Title: Fam98b (Protein FAM98B) in Mus musculus (entries 1 to 173 of 347)

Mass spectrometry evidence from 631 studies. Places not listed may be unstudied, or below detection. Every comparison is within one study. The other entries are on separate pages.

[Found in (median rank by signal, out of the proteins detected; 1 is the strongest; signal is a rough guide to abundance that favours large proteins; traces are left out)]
forebrain excitatory neurons: no. 390 of 4700 (1 study)
inhibitory forebrain neurons: no. 380 of 3800 (1 study)
primary neurons: no. 840 of 9200 (1 study)
cortical neurons (Mus musculus with West Nile virus): no. 620 of 4800 (1 study)
spinal cord stem cell cultures: no. 660 of 4900 (1 study)
dentate gyrus granule cell layer: no. 580 of 3700 (1 study)
E0771 cells: no. 750 of 6000 (1 study)
neocortex: no. 760 of 5100 (1 study)
neural retina: no. 850 of 6200 (2 studies, 720 to 980)
tenocytes: no. 850 of 6200 (1 study)
spermatocytes: no. 930 of 7000 (1 study)
spermatogonia: no. 870 of 5900 (2 studies, 730 to 1000)
retinal progenitor cells: no. 780 of 4700 (1 study)
KPK cells: no. 720 of 3700 (1 study)
retina: no. 740 of 3800 (14 studies, middle half 620 to 830)
microglia: no. 950 of 6100 (8 studies, middle half 830 to 1400)
cone photoreceptors: no. 410 of 1100 (1 study)
astrocytes: no. 1100 of 6800 (2 studies, 990 to 1100)
somites: no. 1100 of 7500 (1 study)
anterior presomitic mesoderm: no. 1100 of 7500 (1 study)
KP-1 cells: no. 800 of 3600 (1 study)
muscle stem cells: no. 1000 of 5900 (2 studies, 890 to 1200)
embryonic cerebral cortex: no. 1100 of 6200 (2 studies, 930 to 1200)
fetal liver HSPCs: no. 860 of 3800 (1 study)
round spermatids: no. 1100 of 6100 (2 studies, 1000 to 1200)
posterior presomitic mesoderm: no. 1200 of 7400 (1 study)
head: no. 1100 of 5800 (1 study)
rod photoreceptors: no. 470 of 1100 (1 study)
embryo: no. 1100 of 5700 (1 study)
Neuro-2a cells: no. 1200 of 6900 (3 studies, 870 to 1500)
spleen B cells: no. 1100 of 5900 (2 studies, 1100 to 1200)
neuroblastoma tumor: no. 1300 of 8200 (2 studies, 1200 to 1400)
midbrain: no. 1100 of 5100 (1 study)
neural stem cells: no. 890 of 3600 (4 studies, 580 to 1400)
marginal zone B cells: no. 1100 of 4900 (1 study)
splenic marginal zone B cells: no. 1100 of 4900 (1 study)
induced regulatory T cells: no. 940 of 3800 (1 study)
bone marrow pro/pre-B cells: no. 1000 of 4200 (1 study)
ML-1 cells: no. 1300 of 7000 (1 study)
small cell lung cancer cells: no. 1200 of 5700 (1 study)
mini-oocytes: no. 1300 of 6000 (1 study)
cerebellum: no. 1100 of 4500 (10 studies, middle half 770 to 1200)
pluripotent stem cells: no. 1400 of 7000 (1 study)
fibroblasts: no. 1300 of 6400 (2 studies, 1200 to 1400)
cytotoxic T cells: no. 1400 of 6600 (5 studies, 1300 to 1500)
iKras PDAC cells: no. 1200 of 5100 (1 study)
hepatoma cells: no. 1600 of 8600 (1 study)
cortical cultures (Mus musculus with Human alphaherpesvirus 1): no. 1100 of 4100 (1 study)
T-cell blasts: no. 1100 of 4100 (1 study)
kidney glomerulus: no. 1700 of 8800 (1 study)
CD4+ T cells: no. 1400 of 6600 (8 studies, middle half 1300 to 1700)
B cells: no. 1400 of 6000 (3 studies, 1300 to 1600)
peritoneal macrophages: no. 1500 of 6800 (1 study)
splenic red pulp macrophages: no. 1400 of 6400 (1 study)
cortical neurons: no. 1300 of 5200 (8 studies, middle half 1200 to 1700)
LM3 cells: no. 1400 of 5800 (1 study)
neural progenitor cells: no. 880 of 2400 (3 studies, 530 to 990)
CD8+ T cells: no. 1500 of 6600 (13 studies, middle half 1100 to 1800)
Th2 cells: no. 1500 of 7200 (2 studies, 1400 to 1700)
mIMCD-3 cells: no. 1300 of 5100 (2 studies, 1100 to 1500)
paw skin: no. 1500 of 6900 (2 studies, 1400 to 1700)
mesangial cells: no. 1100 of 3500 (1 study)
C2C12 cells: no. 1400 of 6100 (2 studies, 1100 to 1800)
activated B cells: no. 1600 of 7800 (2 studies, 1600 to 1700)
pre-B cells: no. 1000 of 3000 (2 studies, 760 to 1300)
J774A.1 cells: no. 1400 of 5900 (1 study)
preMegE bone marrow progenitors: no. 1200 of 4200 (1 study)
cortical GFP-negative cells: no. 1200 of 3900 (2 studies, 900 to 1500)
ovary: no. 1600 of 6900 (2 studies, 1200 to 1900)
activated CD4+ T cells: no. 1300 of 4600 (2 studies, 1200 to 1400)
frontal cortex: no. 1400 of 5400 (2 studies, 1200 to 1600)
pancreatic islets: no. 1500 of 5900 (5 studies, 1400 to 2000)
thymus: no. 1700 of 7800 (3 studies, 1700 to 1800)
cardiac outflow tract: no. 1500 of 6200 (1 study)
corpus callosum: no. 1400 of 5100 (2 studies, 390 to 2400)
embryo head: no. 1700 of 7400 (1 study)
lung adenocarcinoma cells: no. 1500 of 5500 (1 study)
glomeruli: no. 1900 of 9700 (1 study)
bEnd.3 cells: no. 1400 of 5300 (2 studies, 1400 to 1500)
pancreatic cancer cells: no. 1700 of 7100 (1 study)
activated T cells: no. 950 of 2300 (1 study)
T cells: no. 1400 of 5100 (4 studies, 1100 to 1700)
glomerulus: no. 1400 of 5100 (4 studies, 1200 to 1600)
macrophages: no. 1500 of 5500 (2 studies)
testis: no. 1500 of 5500 (8 studies, middle half 1400 to 1700)
naive CD4+ T cells: no. 1100 of 3100 (3 studies, 1100 to 1400)
dorsal root ganglion: no. 1800 of 7900 (3 studies, 1100 to 2200)
natural killer cells: no. 1400 of 4600 (2 studies, 1200 to 1500)
stomach: no. 1800 of 7700 (3 studies, 1300 to 2100)
cortical cultures: no. 1300 of 4200 (1 study)
calvarial osteoblasts: no. 1400 of 4800 (1 study)
MEF cells: no. 1500 of 5100 (1 study)
blood progenitor cells: no. 1900 of 8300 (1 study)
colon epithelium (Mus musculus with Citrobacter rodentium): no. 1600 of 6300 (1 study)
immortalized macrophages: no. 1500 of 4900 (1 study)
gastruloids: no. 1500 of 5000 (1 study)
pancreatic epithelial cells: no. 1500 of 5400 (1 study)
jejunum: no. 1700 of 6700 (2 studies, 1600 to 1900)
BV-2 cells: no. 1600 of 6100 (4 studies, 820 to 2100)
hematopoietic progenitor cells: no. 1700 of 6600 (1 study)
hippocampal CA pyramidal cell layer: no. 1300 of 3800 (1 study)
GT1-7 cells: no. 1300 of 3700 (1 study)
hypothalamus: no. 1700 of 6000 (7 studies, 960 to 2000)
preCFU-E bone marrow progenitors: no. 1400 of 4400 (1 study)
embryonic stem cells: no. 1500 of 5000 (24 studies, middle half 1200 to 2000)
RAW264.7 cells: no. 1500 of 5100 (4 studies, 1200 to 2300)
olfactory bulb: no. 1300 of 3600 (3 studies, 940 to 2400)
γδT17 cells: no. 1700 of 6100 (1 study)
brain: no. 1600 of 5300 (38 studies, middle half 1300 to 2000)
large intestine: no. 1800 of 7300 (1 study)
tendon: no. 1300 of 3600 (1 study)
peritoneal exudate cells: no. 1500 of 4700 (1 study)
lung tumor: no. 1600 of 5000 (2 studies, 850 to 2300)
podocytes: no. 1600 of 5500 (2 studies, 940 to 2300)
bone marrow: no. 1700 of 6200 (3 studies, 1400 to 2600)
brainstem: no. 1600 of 5000 (2 studies, 1300 to 1800)
CGR8 cells: no. 1700 of 6000 (1 study)
cultured microglia: no. 1900 of 7000 (1 study)
hippocampal neurons: no. 1900 of 7300 (2 studies, 1800 to 2000)
muscle satellite cells: no. 1200 of 2700 (1 study)
lung fibroblasts: no. 1900 of 7100 (1 study)
CLU177 cells: no. 1400 of 4100 (1 study)
spleen: no. 1800 of 6300 (12 studies, middle half 1600 to 2200)
NSC-34 cells: no. 1800 of 6300 (1 study)
liver sinusoidal endothelial cells: no. 1800 of 6500 (1 study)
activated splenocytes: no. 1600 of 5000 (1 study)
B16-F10 cells: no. 2000 of 7400 (1 study)
kidney medullary cells: no. 1500 of 4200 (1 study)
leukemia stem cells: no. 1800 of 6100 (2 studies)
cerebral cortex: no. 1600 of 5000 (13 studies, middle half 1200 to 1900)
embryonic fibroblasts: no. 1700 of 5000 (25 studies, middle half 1400 to 2000)
suprachiasmatic nucleus: no. 920 of 1500 (1 study)
immortalized bone marrow-derived macrophages: no. 1600 of 4400 (5 studies, 1300 to 3400)
NIH-3T3 cells: no. 1700 of 5300 (6 studies, 990 to 2500)
alveolar type 2 cells: no. 1500 of 3700 (1 study)
thalamus: no. 2200 of 8800 (1 study)
cortical thymic epithelial cells: no. 1300 of 2900 (1 study)
bone marrow inflammatory monocytes: no. 1900 of 6700 (1 study)
C2C12 myotubes: no. 1800 of 5400 (2 studies, 1500 to 2000)
AML cells: no. 1800 of 5600 (1 study)
spinal cord neural stem cells: no. 1800 of 5400 (1 study)
aortic root: no. 1200 of 2400 (1 study)
Paneth cells: no. 1700 of 4600 (1 study)
primary myoblasts: no. 1800 of 5000 (2 studies, 1100 to 2400)
mast cells: no. 2000 of 6600 (1 study)
mammary tumor cells: no. 1300 of 2800 (2 studies, 860 to 1700)
abscess interface (Mus musculus with Staphylococcus aureus): no. 1200 of 2200 (1 study)
Hoxb8-derived macrophages: no. 1800 of 5100 (2 studies, 1700 to 1900)
peritoneal mast cells: no. 1700 of 4700 (1 study)
granulosa cells: no. 1400 of 3200 (1 study)
B16 cells: no. 1900 of 5600 (1 study)
glomerular endothelial cells: no. 1600 of 4000 (1 study)
Ba/F3 cells: no. 1800 of 4900 (3 studies, 850 to 1800)
forebrain: no. 2200 of 7600 (1 study)
right atrium: no. 1900 of 5500 (2 studies, 1400 to 2300)
LLC cells: no. 1900 of 5500 (1 study)
dentate gyrus: no. 1600 of 3800 (2 studies, 1100 to 2000)
colon: no. 1800 of 4800 (7 studies, 1500 to 2600)
naive CD8+ T cells: no. 1800 of 4700 (2 studies, 1600 to 1900)
skin fibroblasts: no. 1900 of 5400 (1 study)
gonadal white adipocytes: no. 2200 of 7600 (1 study)
ventral tegmental area: no. 1500 of 3200 (1 study)
left atrium: no. 1900 of 5300 (2 studies, 1500 to 2200)
bone marrow-derived macrophages: no. 2000 of 6100 (9 studies, middle half 1900 to 2200)
intestine: no. 2300 of 7600 (3 studies, 1700 to 2300)
skin: no. 1900 of 5400 (2 studies, 1700 to 2100)
muscle-tendon junction: no. 1500 of 3400 (1 study)
Pfa1 cells: no. 1700 of 4100 (1 study)
MPC3 cells: no. 1300 of 2500 (1 study)
brain endothelial cells: no. 1700 of 4300 (5 studies, 1200 to 2000)
intestinal crypts: no. 1600 of 3800 (2 studies, 1400 to 1800)
prefrontal cortex: no. 2000 of 5600 (4 studies, 1500 to 2700)
Paneth cells (Mus musculus with Salmonella enterica): no. 1800 of 4600 (1 study)